Title: Pseudomonas aeruginosa tex Putative transcriptional accessory protein

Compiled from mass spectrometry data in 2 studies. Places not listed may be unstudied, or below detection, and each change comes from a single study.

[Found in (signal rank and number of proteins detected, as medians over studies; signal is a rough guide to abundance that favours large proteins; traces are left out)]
* pellicle biofilm [#1200 of 1800 (1 study)]

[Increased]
* Pseudomonas aeruginosa UCBPP-PA14 cells in MOPS minimal medium; transition to carbon starvation (immediately after switch) vs 48 h nitrogen starvation: 3.3× (n=4)
* Pseudomonas aeruginosa UCBPP-PA14 cells in MOPS minimal medium; nutrient-replete growth vs 48 h nitrogen starvation: 69× (n=4)